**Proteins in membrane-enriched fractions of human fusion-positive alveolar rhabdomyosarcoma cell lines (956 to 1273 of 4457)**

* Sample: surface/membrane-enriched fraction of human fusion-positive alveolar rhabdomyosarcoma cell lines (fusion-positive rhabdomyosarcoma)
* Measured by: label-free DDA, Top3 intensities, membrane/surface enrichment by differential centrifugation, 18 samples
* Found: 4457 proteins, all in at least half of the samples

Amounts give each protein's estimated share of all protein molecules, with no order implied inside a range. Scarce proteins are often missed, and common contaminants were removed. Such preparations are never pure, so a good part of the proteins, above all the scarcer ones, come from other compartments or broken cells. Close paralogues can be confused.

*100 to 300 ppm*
ACACA; ACBD3; ACIN1; ANTXR1; AP2B1; ARF1/ARF3; ARL8A; CADM2; CAPN2; CD44.
CELF1; CHERP; CLNS1A; CNOT1; CUX1; FIP1L1; FXYD6; GPAA1; GPR89A/GPR89B; GPX8.
H2AZ1/H2AZ2; HDGF; HNRNPLL; MAN1B1; MAP1B; MSH2; PCNA; PSMC1; PSMC6; PSMD11.
PSME3; PTMA; PXDN; RAB11A; S100A11; SART1; SEC16A; SENP3; SLC2A3; SNRPD2.
SNX1; SRSF11; SRSF5; SUPT5H; THY1; TIMM23; TIMM50; TM9SF1; TMEM74B; UBE2O.
ZCCHC3; ZFPL1.

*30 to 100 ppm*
AAAS; AAR2; ACTL6A; ADAM9; ADGRL2; ADPGK; AHSA1; AIMP2; AKAP8; ALDH18A1; ALG5; ANO6; AP2A2; AP3M1; APOE; APP; ARHGAP1; ARL1; ARMCX3; ATAD3B; ATP5MK; ATP6AP2; ATP6V0A2; ATP6V1D; ATP6V1H; ATXN10; ATXN2L; B3GALT6.
BCAM; BOP1; BRI3BP; CALU; CAMK2D; CAPN1; CAV1; CDK11B/CDK11A; CEBPZ; CFL1; CHD4; CHP1; CHST14; CISD2; CKAP5; CLPTM1L; CNOT9; COPS7A; COX5A; COX6C; CPSF1; CTR9; CTSD; CYB5A; CYB5R1; DDX23; DDX27; DDX47.
DEK; DERL2; DNAJB1; DNAJB12; DNAJC11; DNAJC13; DRG1; DYNC1LI2; DYNLL1; EBP; EHD4; EIF2A; EIF2B5; EIF2S2; EIF4A2; EIF4B; EIF5; EIF6; ELOVL5; EMC3; EMC7; EML4; EPHB3; ERP29; EXTL2; FADS1; FAR1; FEN1.
FKBP3; FLNB; FSCN1; GALNT1; GIGYF2; GNA13; GNL2; GPC1; GTF2F2; H1-10; HIP1R; HTATSF1; HYOU1; IER3IP1; IMPDH2; INPPL1; JMJD6; KDM1A; KIF5B; KPNA6; L1CAM; LDHB; LMBRD1; LNPEP; LRCH4; LRRC40; LRRC8A; LUC7L3.
MAGED1; MAN1A2; MAP2K1; MAP4K4; MAP9; MAVS; MCOLN1; METAP2; MGST1; MICAL1; MMGT1; MOV10; MSI2; MT-ATP6; MTCH1; MTHFD1; MYL12A/MYL12B; NDUFA10; NDUFA9; NDUFB10; NDUFB4; NDUFB9; NDUFS2; NECTIN1; NIFK; NRDC; NUP160; NUP205.
OCIAD1; OPA1; OSBP; OXA1L; PACSIN2; PAK2; PALM2AKAP2; PCDHGC3; PCM1; PDCD11; PEX14; PFN1; PGAM5; PICALM; PIGK; PIH1D1; PKN2; PLXNA1; POLD1; POLDIP3; POLR2A; POLR2C; PPP6R1; PRKCSH; PRMT1; PRPF3; PRPF31; PRXL2B.
PSMB2; PSMC3; PSMC4; PSMC5; PSMD1; PSMD3; PSMD6; PTRH2; PUM1; RAB13; RAB34; RAB39A; RAB9A; RAF1; RANBP3; RAP2B; RBBP7; RBFOX2/RBFOX1; RBM10; RBM3; RDX; REEP5; RFC2; RFC4; RHOG; RPL39P5/RPL39; RPL7L1; RPS27L.
RRAS2; RRBP1; RRP12; RRP1B; RRS1; RTN2; SCARB1; SDF2L1; SDF4; SDHA; SEC11A; SEC24A; SEC62; SF1; SFT2D3; SIGMAR1; SLC12A9; SLC20A2; SLC25A1; SLC38A9; SLC7A5; SLTM; SMAP; SMARCA5; SMARCC1; SNW1; SNX6; SON.
SPPL2A; SPRY4; SPTBN1; SRP72; SSRP1; STAU2; STEAP3; STRAP; STX10; SUN2; SUPT6H; TBL1XR1; TFG; TMED2; TMEM123; TMEM97; TMTC3; TMUB1; TOMM6; TRA2B; TRAM1; TRIM33; TSPAN3; TSR1; UBAC2; UBR4; USO1; USP39.
VMP1; VPS26A; VPS45; WDR5; WRNIP1; XAB2; XPO5; XRN1; XXYLT1; YIPF4; YME1L1; YTHDF2; ZFR; ZW10.